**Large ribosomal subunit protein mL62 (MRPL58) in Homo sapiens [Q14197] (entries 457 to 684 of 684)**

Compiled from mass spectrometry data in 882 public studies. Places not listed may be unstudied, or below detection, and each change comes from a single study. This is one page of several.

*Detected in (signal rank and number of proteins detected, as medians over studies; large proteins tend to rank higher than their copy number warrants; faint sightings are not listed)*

- osteosarcoma cells: #3500 of 7100 (1 study)
- iPSC-derived cortical neurons: #3100 of 5500 (2 studies, 2800 to 3400)
- Caco-2 cells (Homo sapiens with Severe acute respiratory syndrome coronavirus 2): #3000 of 5100 (4 studies, 2400 to 3500)
- HBEC3-KT cells: #2900 of 4600 (1 study)
- iPSC-derived astrocytes (Homo sapiens with JC polyomavirus): #3700 of 7600 (1 study)
- T2 cells: #2900 of 4700 (1 study)
- colorectal cancer organoids: #3400 of 6300 (2 studies, 2400 to 4400)
- OCI-AML2 cells: #3100 of 5200 (2 studies, 2800 to 3300)
- thoracic aorta: #3500 of 6800 (1 study)
- SKM-1 cells: #3300 of 6000 (1 study)
- pelvis bone marrow: #3200 of 5500 (1 study)
- cultured breast cell line: #3600 of 6900 (1 study)
- colon: #3000 of 4800 (3 studies, 2300 to 3200)
- colon mucosa: #2900 of 4600 (2 studies, 2600 to 3300)
- RS4;11 cells: #3300 of 5800 (1 study)
- ovarian tumor: #3900 of 8100 (2 studies, 3300 to 4500)
- GAMG cells: #3600 of 7000 (2 studies, 3500 to 3700)
- melanoma: #3700 of 7300 (3 studies, 2200 to 4000)
- HCC1937 cells: #2800 of 4100 (1 study)
- HFF-1 cells (Homo sapiens with Human betaherpesvirus 5): #3100 of 5100 (1 study)
- A673 cells: #3300 of 5900 (2 studies, 2500 to 4200)
- pancreatic neuroendocrine neoplasm: #3600 of 7000 (1 study)
- LPS141 cells: #3500 of 6600 (1 study)
- peripheral blood leukemia cells: #3300 of 5600 (3 studies, 3000 to 3300)
- endothelial cells: #2900 of 4300 (1 study)
- lung microvascular endothelial cells: #3000 of 4600 (1 study)
- peripheral blood AML blasts: #3300 of 5500 (1 study)
- kidney tubulointerstitium: #3600 of 6800 (1 study)
- H4 cells: #3200 of 5100 (1 study)
- CD8+ CAR-T cells: #3500 of 6400 (1 study)
- MRC-5 cells (Homo sapiens with Simian adenovirus Y25 with Severe acute respiratory syndrome coronavirus 2): #3400 of 5900 (1 study)
- pancreatic tumor: #4000 of 8200 (2 studies, 3900 to 4200)
- hepatic stellate cells: #3600 of 6400 (1 study)
- HFFF-TERT fibroblasts (Homo sapiens with Human betaherpesvirus 5): #3700 of 7000 (2 studies, 3400 to 4000)
- iPS cells: #2900 of 4300 (3 studies, 2000 to 3000)
- JJN-3 cells: #4100 of 8400 (1 study)
- HFFF2 cells (Homo sapiens with Human betaherpesvirus 5): #3700 of 6800 (1 study)
- peripheral blood mononuclear cells: #3500 of 6100 (4 studies, 2600 to 3900)
- HPAC cells: #3500 of 6100 (1 study)
- lentoid bodies: #4200 of 8700 (1 study)
- white matter: #3700 of 6900 (1 study)
- CD34+ hematopoietic stem/progenitor cells: #3800 of 7000 (1 study)
- acute myeloid leukemia cells: #3000 of 4300 (1 study)
- myotubes: #3200 of 4800 (1 study)
- temporal cortex: #3400 of 5300 (1 study)
- MRC-5 cells: #3500 of 5900 (1 study)
- entorhinal cortex: #3200 of 4800 (1 study)
- cortical organoids: #3400 of 5500 (2 studies, 3300 to 3500)
- Capan-2 cells: #3200 of 4900 (1 study)
- perirhinal cortex: #3300 of 4900 (1 study)
- BJ-5ta cells: #3700 of 6400 (1 study)
- hepatocytes: #3300 of 4800 (2 studies, 3100 to 3400)
- HPNE cells: #3300 of 4900 (1 study)
- HFFF2 cells: #3800 of 6700 (1 study)
- HFFF-TERT fibroblasts: #3900 of 6900 (2 studies, 2700 to 5100)
- HUVEC-CS cells: #3600 of 5900 (1 study)
- dentate gyrus: #3300 of 4900 (1 study)
- tumor: #3800 of 6200 (1 study)
- OE33 cells: #3500 of 5500 (1 study)
- HFFF-TERT fibroblasts (Homo sapiens with Vaccinia virus): #4000 of 6900 (2 studies, 2800 to 5200)
- germinal vesicle oocytes: #3700 of 6000 (1 study)
- jejunal enterocytes: #3800 of 6200 (1 study)
- Ewing sarcoma cells: #4100 of 7300 (1 study)
- vertebra bone marrow: #3600 of 5400 (1 study)
- hippocampal graft (Homo sapiens with Mus musculus): #4200 of 7600 (1 study)
- CD4+CCR6+ T cells: #3500 of 5000 (1 study)
- granulosa cells: #3700 of 5700 (1 study)
- SNU-423 cells: #4000 of 6600 (1 study)
- T-ALL cells: #4300 of 7500 (1 study)
- articular chondrocytes: #4200 of 7200 (1 study)
- urothelial cells: #4400 of 7500 (1 study)
- bronchial epithelial cells (Homo sapiens with Severe acute respiratory syndrome-related coronavirus): #3700 of 5400 (1 study)
- jejunal mucosa: #4100 of 6400 (1 study)
- NCI-H1568 cells: #4300 of 7200 (1 study)
- bronchial epithelial cells: #3800 of 5500 (1 study)
- intestinal epithelial cell monolayers: #3800 of 5500 (1 study)
- urothelial cells (Homo sapiens with BK polyomavirus): #4500 of 7500 (1 study)
- osteoblasts: #4400 of 7100 (1 study)
- placenta barrier model: #4400 of 7000 (1 study)
- midbrain organoids: #4200 of 6300 (1 study)
- HFFF-TERT fibroblasts (Homo sapiens with human cytomegalovirus): #4500 of 7300 (1 study)
- COR-L24 cells: #4900 of 8500 (1 study)
- renal proximal tubular epithelial cells: #4600 of 7500 (1 study)
- renal proximal tubular epithelial cells (Homo sapiens with BK polyomavirus): #4600 of 7500 (1 study)
- fibroblasts (Homo sapiens with Murine respirovirus): #4600 of 7300 (1 study)
- D283 Med cells: #5300 of 9600 (1 study)
- LM2 cells: #4700 of 7400 (1 study)
- head and neck squamous cell carcinoma tumor: #5300 of 9200 (1 study)
- KBM-7 cells: #4800 of 7500 (1 study)
- jejunal enteroids: #4600 of 6700 (1 study)

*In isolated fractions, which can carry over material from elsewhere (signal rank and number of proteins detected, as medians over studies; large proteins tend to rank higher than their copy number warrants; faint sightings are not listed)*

- HEK293T cells, mitoribosomes: #59 of 580 (1 study)
- HEK293T cells, mitochondria: #250 of 2800 (3 studies, 150 to 460)
- U2OS cells, mitochondria-enriched membranes: #290 of 3900 (1 study)
- mammary epithelial cells, ribosomes: #170 of 880 (1 study)
- HEK293 cells, mitochondria: #440 of 3100 (6 studies, 210 to 800)
- MOLM-13 cells, mitochondria: #420 of 2100 (1 study)
- K562 cells, mitochondria soluble fraction: #440 of 2200 (1 study)
- HCT116 cells, mitochondria: #500 of 2700 (1 study)
- K562 cells, mitochondria: #540 of 3100 (1 study)
- induced pluripotent stem cells, mitochondria-enriched membranes: #580 of 3300 (1 study)
- IMR-90 cells, insoluble fraction: #870 of 7300 (1 study)
- U2OS cells, mitochondrial membranes: #660 of 3600 (1 study)
- engineered vascular tissue, ECM-enriched extract (guanidine): #1100 of 7800 (1 study)
- IMR-90 cells, soluble fraction: #1000 of 7100 (1 study)
- fibroblasts, mitochondria-enriched membranes: #690 of 3100 (1 study)
- MDA-MB-231 cells, membranes: #860 of 4300 (1 study)
- HEK293F cells, microsomes: #800 of 3500 (1 study)
- HAP1 cells, mitochondria: #800 of 2700 (1 study)
- SH-SY5Y cells, mitochondria: #840 of 3000 (1 study)
- HEK293F cells, nucleus: #1100 of 5100 (1 study)
- pancreatic cancer cell lines, cell surface: #1100 of 3600 (1 study)
- PC-3 cells, membranes: #1200 of 4600 (1 study)
- engineered vascular tissue, soluble extract: #1600 of 8100 (1 study)
- glioblastoma cells, mitochondria-associated membranes: #2200 of 7500 (1 study)

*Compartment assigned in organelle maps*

- mitochondrion: U2OS cells, Flp-In 293 cells, MRC-5 cells, fibroblasts, HFFF2 cells, liver, HEK293 cells, SGBS adipocytes, THP-1 cells, iNeurons, iPSC-CMs, A549 cells

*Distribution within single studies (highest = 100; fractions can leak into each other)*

- HT-29 cells 100, induced pluripotent stem cells 65, RKO cells 42
- HL-60 cells 100, PLB-985 cells 59, MV4-11 cells 53, SIG-M5 cells 52, down to Kasumi-1 cells 24
- KYSE-270 cells 100, SU.86.86 cells 93, TT cells 72, COR-L24 cells 25
- CAL-33 cells 100, HEK293T cells 95, SK-N-AS cells 80, Jurkat cells 45
- HepG2 cells 100, HuH-1 cells 84, HuH-6 cells 65, HLF cells 55, down to PH5CH hepatocytes 47
- Panc 10.05 cells 100, SW1990 cells 67, AsPC-1 cells 58, MIA PaCa-2 cells 49, down to HPAC cells 22
- HepG2 cells 100, HuH-1 cells 84, Huh-6 cells 65, HLF cells 55, down to PH5CH cells 46
- MCF10A cells 100, MDA-MB-231 cells 38, BT-549 cells 35
- fractions of MDA-MB-231 cells: motile vesicles 100, blebbisomes 61, large extracellular vesicles 13, small extracellular vesicles 3

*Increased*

- 22Rv1 prostate cancer cells vs benign RWPE-1 cells, both in MEM, in human 22Rv1 prostate cancer cells vs human RWPE-1 benign prostate epithelial cells: 1.6× (n=3)
- gemcitabine (20 nM, 24 h) vs untreated, in human A375 melanoma cells: 2.1× (n=3)
- HIV-1 and SARS-CoV-2 co-infection vs mock, in primary human brain astrocytes cultured from healthy cortical tissue: 1.4× (n=3)
- EBV infection (4 days) vs uninfected, in primary B cells isolated from human peripheral blood and cultured: 1.5× (n=3)
- EBV infection (7 days) vs uninfected, in primary B cells isolated from human peripheral blood and cultured: 1.5× (n=3)
- EBV infection (14 days) vs uninfected, in primary B cells isolated from human peripheral blood and cultured: 1.4× (n=3)
- EBV infection (28 days) vs uninfected, in primary B cells isolated from human peripheral blood and cultured: 1.5× (n=3)
- triple-negative breast tumor vs matched adjacent non-tumor tissue, in surgically resected breast tissue from patients with triple-negative breast cancer: 1.8× (n=9)
- rosiglitazone vs solvent control, in adipocytes differentiated in culture from stromal vascular fraction cells of human subcutaneous adipose tissue: 2.7× (n=7)
- BRG1 knockout after 8 months vs early time point, in human HCT116 colorectal cancer cells: 1.4× (n=2)
- narciclasine (24 h) vs DMSO, in human HMC3 microglial cells: 1.8× (n=3)
- Torin2 (24 h) vs DMSO, in human HMC3 microglial cells: 1.7× (n=3)
- MERS-CoV infection (24 h) vs mock, in human Huh7 hepatoma cells: 1.7× (n=3)
- iPSC 201B7 vs parental dermal fibroblasts, in human induced pluripotent stem cells 201B7 vs human dermal fibroblasts HDF1388 in culture: 2× (n=3)
- hepatocellular carcinoma tumor vs adjacent non-tumorous liver, in immune cell-depleted cell pellets (tumor, hepatocyte and stromal cells) from liver tissue of patients with hepatocellular carcinoma: 2.2× (n=29)
- LNCaP prostate cancer cells vs benign RWPE-1 cells, both in MEM, in human LNCaP prostate cancer cells vs human RWPE-1 benign prostate epithelial cells: 2× (n=3)
- compound T (48 h) vs DMSO, in human LNCaP cells: 1.7× (n=3)
- formalin-fixed paraffin-embedded vs fresh frozen preservation, in WHO grade I meningioma tumour tissue from patients: 1.6× (n=8)
- E14 (1 µM, 18 h) vs DMSO, in human MM.1S multiple myeloma cells: 2.2× (n=4)
- interferon gamma (M1 polarisation) vs M-CSF-only control, in surface proteins of human monocyte-derived macrophages differentiated in culture from CD14+ blood monocytes: 1.9× (n=2)
- day 10 vs day 1 of differentiation, with IGF1, in primary human myotubes differentiated in culture from skeletal muscle myoblasts in serum-free medium: 1.5× (n=4)
- retinoic acid in 10% FBS for 6 days vs undifferentiated, in human SH-SY5Y neuroblastoma cells: 1.8× (n=3)
- retinoic acid in 3% FBS for 6 days vs undifferentiated, in human SH-SY5Y neuroblastoma cells: 1.7× (n=3)
- SW620 vs SW480 cells, in human SW620 colorectal adenocarcinoma cells vs human SW480 colorectal adenocarcinoma cells: 1.5× (n=3)
- 20 nm ammonium gold nanoparticles (15 µg/mL, 24 h) vs untreated, in undifferentiated human THP-1 monocytic cells: 1.5× (n=3)
- Semliki Forest virus infection vs mock, in human THP-1 cells: 1.5× (n=4)
- MVA infection (12 h) vs mock-infected (12 h), in PMA-differentiated human THP-1 macrophages: 1.4× (n=2)
- MVA infection with cytosine arabinoside (12 h) vs mock-infected (12 h), in PMA-differentiated human THP-1 macrophages: 1.4× (n=2)

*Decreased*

- PeS-9 (4 µM, 48 h) vs DMSO vehicle, in human 22Rv1 prostate cancer cells: 2.2× (n=3)
- PTGES3 CRISPRi knockdown vs control sgRNA, in human 22Rv1 prostate cancer cells expressing CRISPRi: quantified only in sgCTRL (n=3)
- LPS (24 h) vs untreated, in differentiated polarized monolayers of human ARPE-19 cells: 3× (n=3)
- osteogenic induction for 14 days vs growth medium (day 0), mock control cells, in human ASC/TERT1 adipose-derived mesenchymal stem cells carrying an empty vector: 1.5× (n=3)
- BT-549 triple-negative breast cancer cells vs non-tumorigenic MCF-10A cells, in human BT-549 breast cancer cells vs human MCF-10A breast epithelial cells: 2.8× (n=9)
- IMT1 (24 h) vs untreated, in cultured human cancer cells: 1.8× (n=5)
- IMT1 (48 h) vs untreated, in cultured human cancer cells: 3.3× (n=5)
- IMT1 (96 h) vs untreated, in cultured human cancer cells: 4× (n=5)
- hESC-macrophage engraftment vs no macrophages, day 3, in engineered cardiac microtissues from human embryonic stem cell-derived cardiomyocytes and fibroblasts: 1.6× (n=7)
- day 43 vs day 0 of differentiation, in human cerebral organoids derived from stem cells: 1.5× (n=4)
- day 70 vs day 0 of differentiation, in human cerebral organoids derived from stem cells: 1.7× (n=4)
- day 120 vs day 0 of differentiation, in human cerebral organoids derived from stem cells: 1.9× (n=4)
- cortical organoids (IDMA medium) vs undifferentiated iPSCs, in 10-week cortical organoids differentiated from human induced pluripotent stem cells vs human induced pluripotent stem cells (UCLiOO017-A-1 line): 1.9× (n=3)
- 20 µM berberine vs DMSO control, in human DLD-1 colon cancer cells: 2.6× (n=3, technical repeats)
- GC7 vs untreated, in human DU145 prostate cancer cells: 4.3× (n=3)
- doxycycline-induced EWSR1-ERG knockdown vs untreated, in human EW-3 Ewing sarcoma cells with doxycycline-inducible EWSR1-ERG shRNA: 1.6× (n=3)
- GTPBP8 knockout vs wild type, in mitochondria isolated from human HEK293 cells: 1.9× (n=3)
- MFN2 knockout vs wild type, in human HEK293 cells: 1.6× (n=5)
- COX6B1 knockout vs wild type, in human HEK293 cells: 2.2× (n=3)
- ATP5F1B knockout vs wild type, in human HEK293 cells: 2.5× (n=3)
- doxycycline-induced SPG7 E409Q vs uninduced (DMSO), in human HEK cells with inducible His-tagged SPG7: 1.8× (n=5)
- chronic heat stress 39 °C for 1 day vs 37 °C, wild type, in human HEK293T cells: 1.6× (n=3)
- chronic heat stress 39 °C for 4 days vs 37 °C, Hsp90α knockout, in human HEK293T cells: 1.9× (n=3)
- MG132 vs DMSO in complete medium, in human HEK293T cells: 1.7× (n=4)
- HNF4A DNA-binding domain deletion vs wild type, at day 9, in hepatic progenitor cells (day 9 of differentiation) derived from human embryonic stem cells: 1.6× (n=4)
- HNF4A DNA-binding domain deletion vs wild type, at day 16, in immature hepatocytes (day 16 of differentiation) derived from human embryonic stem cells: 1.5× (n=4)
- hydrogen peroxide (2 h, lysed 24 h later) vs untreated, in proliferative early-passage human IMR90 lung fibroblasts: 2.1× (n=3)
- Ngn2-induced neurons (18 days) vs hiPSCs, in human hiPSC-derived Ngn2-induced neurons vs human hiPSCs: 2.6× (n=2)
- day 8 vs day 0 of neuronal differentiation, in H9 human embryonic stem cells differentiating into induced neurons by NGN2 induction: 1.3× (n=2)
- day 10 vs day 0 of neuronal differentiation, in H9 human embryonic stem cells differentiating into induced neurons by NGN2 induction: 1.3× (n=2)
- day 12 vs day 0 of neuronal differentiation, in H9 human embryonic stem cells differentiating into induced neurons by NGN2 induction: 1.5× (n=2)
- passage 0 vs day 17 of differentiation, in human induced pluripotent stem cells differentiated into keratinocytes in culture: 1.6× (n=5)
- MYLIP knockdown vs non-targeting control, in lysosomes isolated by Lyso-IP from human K562 CRISPRi cells (total lysosomal extract): 1.3× (n=3)
- GC7 vs untreated, in human LNCaP prostate cancer cells: 3.6× (n=3)
- TGF-β1 (10 days) vs untreated, in human MCF10A cells: 1.5× (n=2)
- TR-57 (150 nM, 48 h) vs DMSO vehicle, in human MDA-MB-231 triple-negative breast cancer cells: 4.5× (n=11)
- MDA-MB-231 triple-negative breast cancer cells vs non-tumorigenic MCF-10A cells, in human MDA-MB-231 breast cancer cells vs human MCF-10A breast epithelial cells: 2.6× (n=9)
- IGF1 supplementation vs none, day 5 of differentiation, in primary human myotubes differentiated in culture from skeletal muscle myoblasts in serum-free medium: 1.7× (n=4)
- doxycycline-induced EWSR1-FLI1 knockdown vs untreated, in human RD-ES Ewing sarcoma cells with doxycycline-inducible EWSR1-FLI1 shRNA: 1.6× (n=3)
- palbociclib alone (enlarged) vs palbociclib plus Torin1 for 6 days, in human RPE1 cells arrested in G1 with palbociclib: 1.4× (n=3)
- 10 µM TBBPA vs DMSO (8 days), in in vitro differentiated human SGBS adipocytes: 1.9× (n=4)
- heterozygous USP7 knockout vs wild type, differentiated, in human SH-SY5Y neuroblastoma cells: 1.5× (n=3)
- DON plus prostratin vs untreated, in human U1 promonocytic cells latently infected with HIV-1: 1.4× (n=3)
- temozolomide for 6 days vs untreated, in human U251 glioblastoma cells under continuous temozolomide treatment: 1.6× (n=5)

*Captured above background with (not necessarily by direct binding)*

- FLAG-PLIN5(Δ461-463) pull-down vs FLAG-β-Gal pull-down, in anti-FLAG pull-downs from human AC16 cardiomyocytes: quantified only in PLIN5 Δ461-463 IP (n=3)
- modified AMANZI A RNA pull-down vs sense control RNA pull-down, in RNA pull-downs from nuclear extract of human cultured cells: quantified only in AMANZI A modified (n=3)
- AMANZI G RNA pull-down vs sense control RNA pull-down, in RNA pull-downs from nuclear extract of human cultured cells: 2.6× (n=3)
- LNA phosphorothioate SSO pull-down vs beads alone, in streptavidin bead pull-downs from lysates of differentiated human KM571 muscle cells: quantified only in LNA SSO (n=3)
- tcDNA phosphorothioate SSO pull-down vs beads alone, in streptavidin bead pull-downs from lysates of differentiated human KM571 muscle cells: quantified only in tcDNA SSO (n=3)
- hnRNP U immunoprecipitation vs control IgG, in immunoprecipitates from cytoplasmic extracts of human HCT116 cells: quantified only in hnRNP U IP (n=4)
- anti-p62 immunoprecipitation vs IgG control, tetrasomy 5 cells with DMSO, in immunoprecipitates from human HCT116 colon carcinoma cells: quantified only in 5/4 p62 DMSO (n=4)
- anti-p62 immunoprecipitation vs IgG control, tetrasomy 5 cells with bafilomycin A1, in immunoprecipitates from human HCT116 colon carcinoma cells: quantified only in 5/4 p62 BafA1 (n=4)
- MTS-APEX2 labelling pull-down vs negative control, in streptavidin pull-downs of biotin-labelled proteins from human HEK293 cells expressing mitochondrial matrix-targeted APEX2: quantified only in MTS-APEX2 (n=3)
- NDUFAB1-FLAG pull-down vs wild-type control pull-down, in anti-FLAG pull-downs from human HEK293T cells: 3.4× (n=3)
- H1.2 pull-down vs empty beads, in Strep-Tactin pull-downs from human HEK293T cell lysate: 52× (n=3)
- H1.2 pull-down vs beads only, in Strep-tag pull-downs from human HEK293T cell lysate with recombinant H1.2 bait vs Strep-tag pull-downs from human HEK293T cell lysate with no bait protein: 23× (n=3)
- EMC1-myc (Bpa variants) pull-down vs empty vector control, in anti-myc pull-downs from human HEK293T cells: quantified only in EMC1-myc Bpa (n=4)
- HA-tagged IGF2BP2 pull-down vs empty-vector control pull-down, mock-infected, in anti-HA pull-downs from human Huh7.5 hepatoma cells: quantified only in IGF2BP2 mock (n=5)
- HA-tagged IGF2BP2 pull-down vs empty-vector control pull-down, Zika virus-infected, in anti-HA pull-downs from human Huh7.5 hepatoma cells: quantified only in IGF2BP2 ZIKV (n=5)
- anti-ER pull-down vs rabbit IgG, both Nutlin-treated, in RIME pull-downs from human MCF7 cells: 2.8× (n=4)

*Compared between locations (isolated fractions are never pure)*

- membrane/organelle fraction vs cytosol, resting cells, in Homo sapiens CD4+ T cells: 3.3× higher (n=3)
- fibroblastic foci vs IPF alveoli, in laser-capture microdissected formalin-fixed lung tissue from humans: 4.7× higher (n=12)
- fibroblasts vs iPSCs, in Homo sapiens: 1.4× lower (n=3)
- HCT116 vs HCT15 cells, both with BSA vehicle, in Homo sapiens: 1.6× higher (n=6)
- nuclear fraction vs cytoplasmic fraction, in Homo sapiens HEK293F cells: 2.1× higher (n=4)
- microsomes vs cell lysate, in human HEK293T cells expressing cleavable epitope-tagged REEP5: 1.8× lower (n=3)
- microsomes vs cell lysate, in human HEK293T cells expressing cleavable epitope-tagged SEC61b: 2.4× lower (n=3)
- HepG2 cells vs PH5CH hepatocytes, in Homo sapiens: 2.1× higher (n=3)
- HT-29 cells vs iPSCs, in Homo sapiens: 1.5× higher (n=3)
- MoVes vs small EVs, in extracellular vesicles from human MDA-MB-231 breast cancer cells: 33× higher (n=3)
- islets vs exocrine tissue, non-pregnant, in Homo sapiens: 1.6× higher (n=6)
- PC3 vs 22RV1 cells, both vehicle controls in full medium, in Homo sapiens: 2.5× lower (n=2)
- RKO cells vs iPSCs, in Homo sapiens: 1.5× lower (n=3)
- skull vs pelvis, in Homo sapiens: 1.7× lower (n=15)

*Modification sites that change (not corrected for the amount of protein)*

- Y49 phosphotyrosine (Q14197): CRP-XL (10 µg/ml, 5 min) vs resting, in washed blood platelets from healthy adult volunteers: 1.6× lower (n=5)
- Y49 phosphotyrosine (Q14197): ETC-159 (56 h) vs vehicle, in orthotopic xenograft tumours of human HPAF-II pancreatic cancer cells in NSG mice: 1.7× higher (n=5)